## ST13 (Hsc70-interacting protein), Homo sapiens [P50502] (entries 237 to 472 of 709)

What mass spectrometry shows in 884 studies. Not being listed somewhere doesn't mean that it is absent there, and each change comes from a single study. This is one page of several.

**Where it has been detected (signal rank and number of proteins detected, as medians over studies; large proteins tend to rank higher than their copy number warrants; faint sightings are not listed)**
- T cells: no. 400 of 4400 (5 studies, 200 to 620)
- renal proximal tubular epithelial cells (Homo sapiens with BK polyomavirus): no. 520 of 7500 (1 study)
- osteosarcoma cells: no. 500 of 7100 (1 study)
- HFFF-TERT fibroblasts (Homo sapiens with Vaccinia virus): no. 500 of 6900 (2 studies, 440 to 560)
- B cells: no. 320 of 2900 (3 studies, 240 to 750)
- cancer cell lines: no. 490 of 6600 (1 study)
- OVSAHO cells: no. 420 of 5000 (1 study)
- Huh7 cells: no. 510 of 7200 (9 studies, middle half 290 to 720)
- colorectal cancer organoids: no. 410 of 4600 (4 studies, 140 to 2700)
- renal proximal tubular epithelial cells: no. 530 of 7500 (1 study)
- pancreatic stroma: no. 270 of 2000 (1 study)
- SH-SY5Y cells: no. 530 of 7300 (10 studies, middle half 410 to 670)
- iPSC-derived endothelial cells: no. 510 of 6700 (1 study)
- seminal vesicle: no. 260 of 1800 (1 study)
- breast: no. 480 of 5900 (3 studies, 360 to 480)
- OVCAR-8 cells: no. 480 of 6000 (1 study)
- kidney tubular epithelial cells: no. 600 of 9200 (1 study)
- astrocytes (Homo sapiens with Severe acute respiratory syndrome coronavirus 2): no. 470 of 5600 (1 study)
- A549 cells (Homo sapiens with Simian adenovirus Y25 with Severe acute respiratory syndrome coronavirus 2): no. 500 of 6400 (1 study)
- temporal cortex: no. 460 of 5300 (1 study)
- temporal artery: no. 410 of 4200 (1 study)
- lung microvascular endothelial cells: no. 430 of 4600 (1 study)
- infrarenal aorta: no. 310 of 2300 (1 study)
- AC16 cells: no. 510 of 6500 (2 studies, 340 to 680)
- iPSC-derived cortical neurons: no. 470 of 5500 (2 studies, 200 to 750)
- fibroblasts (Homo sapiens with Murine respirovirus): no. 550 of 7300 (1 study)
- Ramos cells: no. 430 of 4500 (3 studies, 310 to 500)
- HFFF-TERT fibroblasts: no. 530 of 6900 (2 studies, 470 to 600)
- A549 cells (Homo sapiens with Influenza A virus): no. 600 of 8600 (3 studies, 260 to 1100)
- dermal microvascular endothelial cells: no. 530 of 6700 (2 studies, 360 to 700)
- honeycomb cyst airway: no. 390 of 3500 (1 study)
- blood: no. 380 of 3400 (1 study)
- heart: no. 420 of 4200 (3 studies, 350 to 1100)
- anterior lens capsule: no. 480 of 5500 (1 study)
- bone marrow mesenchymal stem cells: no. 490 of 5500 (2 studies, 370 to 600)
- KURAMOCHI cells: no. 470 of 5100 (1 study)
- OSU-CLL cells: no. 190 of 840 (1 study)
- A549-ACE2 cells: no. 520 of 6300 (1 study)
- HCC827 cells: no. 440 of 4500 (2 studies, 300 to 590)
- HaCaT cells: no. 420 of 3900 (4 studies, 300 to 630)
- occipital artery: no. 430 of 4200 (1 study)
- SCC61 cells: no. 390 of 3300 (1 study)
- pancreatic islets: no. 510 of 5800 (2 studies, 400 to 620)
- pancreatic cancer cell lines: no. 400 of 3500 (1 study)
- platelets: no. 400 of 3500 (4 studies, 140 to 490)
- HD-MB03 cells: no. 440 of 4300 (2 studies, 310 to 580)
- iPSC-derived macrophages: no. 450 of 4500 (4 studies, 410 to 480)
- bladder cancer cell lines: no. 470 of 4900 (1 study)
- olfactory bulb: no. 390 of 3300 (1 study)
- MDA-MB-231 cells: no. 510 of 5700 (20 studies, middle half 440 to 730)
- cancer-associated fibroblasts: no. 560 of 6700 (2 studies, 550 to 570)
- colon organoids: no. 600 of 7500 (1 study)
- breast tumor: no. 470 of 4600 (5 studies, 430 to 1200)
- blood platelets: no. 350 of 2600 (4 studies, 270 to 720)
- intestinal organoid monolayers (Homo sapiens with microbial community): no. 550 of 6300 (1 study)
- hESC-derived organoids: no. 590 of 7200 (1 study)
- OV81.2 cells: no. 590 of 7200 (1 study)
- melanoma: no. 600 of 7300 (3 studies, 85 to 930)
- Huh7 cells (Homo sapiens with Severe acute respiratory syndrome coronavirus 2): no. 610 of 7600 (1 study)
- ES-2 cells: no. 490 of 4800 (1 study)
- KBM-7 cells: no. 610 of 7500 (1 study)
- astrocytes (Homo sapiens with Human immunodeficiency virus 1 with Severe acute respiratory syndrome coronavirus 2): no. 530 of 5600 (1 study)
- LUHMES cells: no. 490 of 4700 (2 studies, 300 to 680)
- Huh7 cells (Homo sapiens with MERS coronavirus): no. 590 of 6900 (1 study)
- ovarian carcinoma: no. 480 of 4400 (1 study)
- midbrain organoids: no. 570 of 6300 (1 study)
- 1BR3-hTERT cells: no. 620 of 7400 (1 study)
- stem cell-derived cerebral organoids: no. 540 of 5600 (1 study)
- glioma stem cells: no. 610 of 7000 (3 studies, 420 to 2100)
- cerebellum: no. 440 of 3700 (3 studies, 270 to 860)
- SQ20B cells: no. 410 of 3200 (1 study)
- AMO-1 cells: no. 530 of 5300 (1 study)
- pancreatic tumor: no. 550 of 5700 (2 studies, 480 to 630)
- left ventricle: no. 550 of 5600 (4 studies, 380 to 1000)
- skin: no. 410 of 3200 (8 studies, middle half 380 to 540)
- DKFZ-BT40 cells: no. 560 of 5600 (1 study)
- coronary artery endothelial cells: no. 510 of 4700 (3 studies, 120 to 1100)
- MCF7 cells: no. 530 of 5000 (17 studies, middle half 470 to 730)
- hippocampus: no. 480 of 4200 (3 studies, 380 to 920)
- colon goblet cells: no. 620 of 6800 (1 study)
- umbilical vein endothelial cells: no. 580 of 5900 (3 studies, 280 to 690)
- iPSC-derived microglia: no. 600 of 6500 (3 studies, 500 to 620)
- medulloblastoma: no. 670 of 7700 (2 studies, 290 to 1000)
- prostate cancer cells: no. 700 of 8400 (2 studies, 270 to 1100)
- small airway: no. 390 of 2600 (1 study)
- peripheral blood mononuclear cells: no. 560 of 5200 (3 studies, 340 to 760)
- lymph node perfusate: no. 300 of 1500 (1 study)
- coronary artery smooth muscle cells: no. 460 of 3600 (2 studies, 420 to 510)
- LNCaP-abl cells: no. 340 of 1900 (1 study)
- oral squamous cell carcinoma: no. 520 of 4600 (1 study)
- HT-1080 cells: no. 720 of 8500 (2 studies, 640 to 800)
- cardiac fibroblasts: no. 490 of 3900 (1 study)
- pancreatic tumor epithelium: no. 440 of 3200 (1 study)
- BJ-5ta cells: no. 630 of 6400 (1 study)
- organotypic epidermis: no. 640 of 6700 (1 study)
- interventricular septum: no. 580 of 5400 (1 study)
- lung: no. 540 of 4700 (7 studies, 200 to 740)
- RKO cells: no. 580 of 5200 (3 studies, 270 to 800)
- fibroblasts: no. 680 of 7300 (3 studies, 550 to 2700)
- prostate: no. 550 of 4700 (2 studies, 160 to 930)
- ReN-derived astrocytes: no. 390 of 2300 (1 study)
- lung tumor: no. 660 of 6600 (3 studies, 200 to 740)
- keratinocytes: no. 540 of 4400 (2 studies, 470 to 600)
- brain microvascular endothelial cells: no. 570 of 4900 (5 studies, 240 to 620)
- CHLA-266 cells: no. 420 of 2700 (1 study)
- exocrine pancreas: no. 670 of 6700 (1 study)
- esophagus: no. 550 of 4600 (4 studies, 120 to 780)
- tumor interstitial fluid: no. 390 of 2200 (1 study)
- pancreas: no. 600 of 5400 (4 studies, 390 to 790)
- induced hepatocytes: no. 630 of 5900 (1 study)
- uterine fluid: no. 400 of 2400 (1 study)
- naive B cells: no. 360 of 1800 (1 study)
- monocytes: no. 430 of 2600 (2 studies, 410 to 450)
- frontal cortex: no. 520 of 3900 (4 studies, 310 to 870)
- 786-O cells: no. 340 of 1600 (1 study)
- osteoblasts: no. 710 of 7100 (1 study)
- BT12 cells: no. 410 of 2400 (1 study)
- olfactory neuroepithelial cells: no. 460 of 2900 (1 study)
- skeletal muscle: no. 400 of 2100 (14 studies, middle half 320 to 510)
- meibomian gland carcinoma cells: no. 530 of 3800 (1 study)
- kidney cortex: no. 680 of 6200 (1 study)
- Calu-3 cells: no. 750 of 7400 (1 study)
- prostate cancer organoids: no. 730 of 7100 (1 study)
- neutrophils: no. 450 of 2700 (2 studies, 160 to 750)
- head and neck squamous cell carcinoma tumor: no. 840 of 9200 (1 study)
- 1321N1 cells: no. 920 of 11000 (1 study)
- ACH-3P cells: no. 450 of 2600 (1 study)
- tear fluid: no. 460 of 2700 (6 studies, 200 to 720)
- carotid atherosclerotic plaque: no. 490 of 3000 (2 studies)
- C-28/I2 cells: no. 550 of 3800 (1 study)
- pancreatic tumor stroma: no. 390 of 1900 (1 study)
- pancreatic cancer cells: no. 700 of 6300 (3 studies, 180 to 710)
- CD8+ T cells: no. 450 of 2500 (2 studies, 320 to 570)
- myotubes: no. 620 of 4800 (1 study)
- transplanted colon organoids: no. 610 of 4700 (1 study)
- HMC3 cells: no. 810 of 8100 (2 studies, 340 to 1300)
- kidney tubules: no. 630 of 5000 (1 study)
- NIH:OVCAR-3 cells: no. 640 of 4900 (1 study)
- olfactory mucosa: no. 530 of 3300 (1 study)
- BxPC-3 cells: no. 530 of 3400 (2 studies)
- C-33 A cells: no. 340 of 1400 (1 study)
- iPSC-derived neurons: no. 760 of 6900 (3 studies, 350 to 1000)
- pleura: no. 690 of 5500 (1 study)
- CD4+ CAR-T cells: no. 660 of 5100 (1 study)
- mitral valve: no. 400 of 1900 (2 studies, 320 to 480)
- PC-3 cells: no. 670 of 5200 (6 studies, 640 to 1100)
- cardiac microtissue: no. 540 of 3300 (1 study)
- OECM-1 cells: no. 760 of 6700 (1 study)
- ocular surface: no. 380 of 1600 (1 study)
- premotor cortex: no. 590 of 3700 (1 study)
- SiHa cells: no. 370 of 1400 (1 study)
- MDA-MB-231-LM2 cells: no. 730 of 5600 (1 study)
- cervical squamous cell carcinoma cells: no. 780 of 6300 (1 study)
- pericytes: no. 800 of 6500 (1 study)
- colorectal adenoma: no. 720 of 5200 (2 studies, 490 to 940)
- SF188 cells: no. 530 of 2800 (1 study)
- tonsil: no. 480 of 2200 (1 study)
- stem cell-derived cardiomyocyte aggregates: no. 650 of 4000 (1 study)
- DKFZ-BT66 cells: no. 780 of 5700 (1 study)
- lymph node: no. 460 of 2000 (1 study)
- HPAF-II cells: no. 730 of 4900 (1 study)
- Burkitt lymphoma tumor: no. 730 of 4900 (1 study)
- skeletal muscle fibers: no. 430 of 1700 (4 studies, 130 to 690)
- CHME3 cells: no. 650 of 3800 (1 study)
- liver microtissues: no. 380 of 1300 (1 study)
- dentate gyrus: no. 740 of 4900 (1 study)
- blood neutrophils: no. 660 of 3800 (9 studies, middle half 460 to 840)
- drain fluid: no. 420 of 1500 (1 study)
- entorhinal cortex: no. 760 of 4800 (1 study)
- tumor pericytes: no. 820 of 5600 (1 study)
- bronchoalveolar lavage fluid: no. 630 of 3300 (2 studies, 530 to 730)
- tumor-associated macrophages: no. 750 of 4700 (2 studies, 730 to 780)
- prefrontal cortex: no. 450 of 1600 (3 studies, 190 to 660)
- EBC-1 cells: no. 940 of 7100 (1 study)
- RPE1 cells: no. 620 of 3000 (3 studies, 560 to 700)
- myocardium: no. 610 of 2800 (1 study)
- ABC-1 cells: no. 660 of 3300 (1 study)
- thrombus: no. 550 of 2300 (1 study)
- liver: no. 800 of 4700 (13 studies, middle half 410 to 970)
- bile: no. 520 of 2000 (2 studies, 390 to 650)
- fibroblastic foci: no. 600 of 2700 (1 study)
- epidermis: no. 600 of 2600 (1 study)
- sensorimotor cortex: no. 680 of 3200 (1 study)
- HepaRG cells: no. 560 of 2200 (1 study)
- glioblastoma stem cells: no. 700 of 3400 (1 study)
- Huh1 cells: no. 920 of 5900 (2 studies, 280 to 1600)
- cardiac organoids: no. 710 of 3400 (1 study)
- CA1 region of hippocampus: no. 890 of 5300 (1 study)
- kidney stone: no. 250 of 400 (1 study)
- placental villi (Homo sapiens with Zika virus): no. 700 of 3200 (1 study)
- nasal mucosa: no. 780 of 4000 (1 study)
- meninges: no. 700 of 3100 (1 study)
- Capan-2 cells: no. 900 of 4900 (1 study)
- kidney: no. 540 of 1800 (4 studies, 250 to 980)
- MAST109 cells: no. 1200 of 8700 (1 study)
- middle temporal gyrus: no. 730 of 3200 (1 study)
- acute myeloid leukemia cells: no. 860 of 4300 (1 study)
- proximal tubular epithelial cells: no. 1000 of 6400 (1 study)
- left ventricle myocardium: no. 570 of 1800 (2 studies, 270 to 870)
- OVCAR-3 cells: no. 1200 of 8700 (2 studies, 340 to 2200)
- placental villi: no. 770 of 3200 (1 study)
- adipocytes: no. 830 of 3700 (2 studies, 370 to 1300)
- thyroid: no. 620 of 2000 (2 studies, 370 to 870)
- HFFF-TERT fibroblasts (Homo sapiens with Human betaherpesvirus 5): no. 1200 of 7000 (2 studies, 1000 to 1300)
- heart left ventricle: no. 730 of 2800 (2 studies, 480 to 980)
- follicular fluid: no. 440 of 980 (1 study)
- uterosacral ligament: no. 420 of 870 (1 study)
- Mast97 cells: no. 1300 of 8700 (1 study)
- A673 cells: no. 1100 of 5900 (2 studies, 680 to 1500)
- exocrine pancreas parenchyma: no. 730 of 2500 (1 study)
- amniotic fluid: no. 610 of 1700 (2 studies, 550 to 680)
- A549 cells (Homo sapiens with Human adenovirus C serotype 5): no. 1100 of 5600 (1 study)
- perirhinal cortex: no. 1000 of 4900 (1 study)
- rectal cancer: no. 940 of 4000 (1 study)
- aqueous humor: no. 550 of 1300 (2 studies, 360 to 730)
- spleen: no. 860 of 3200 (1 study)
- intestine: no. 770 of 2600 (1 study)
- stratum corneum: no. 910 of 3500 (1 study)
- gingival crevicular fluid: no. 460 of 880 (1 study)
- skin dermal-epidermal junction: no. 470 of 920 (1 study)
- iris: no. 810 of 2800 (1 study)
- Purkinje cells: no. 900 of 3400 (1 study)
- iPSC-derived astrocytes: no. 1300 of 6900 (2 studies, 500 to 2100)
- bone marrow plasma cells: no. 990 of 3900 (1 study)
- HSC-6 cells: no. 900 of 3200 (1 study)
- KCNR cells: no. 1500 of 8700 (1 study)
- HCCLM3 cells: no. 1200 of 5800 (1 study)
- endothelial cells: no. 820 of 2700 (2 studies, 340 to 1300)
- pheochromocytoma cells: no. 960 of 3600 (1 study)
- subcutaneous adipose tissue: no. 1000 of 3900 (1 study)
- HFFF-TERT fibroblasts (Homo sapiens with human cytomegalovirus): no. 1200 of 5800 (1 study)
- Patu-T cells: no. 860 of 2800 (1 study)
- prostate tumor xenograft: no. 640 of 1500 (1 study)
- OCI-AML2 cells: no. 870 of 2700 (1 study)
- lymphoblastoid cells: no. 1000 of 3600 (2 studies, 480 to 1500)
- cultured adipocytes: no. 1300 of 6000 (1 study)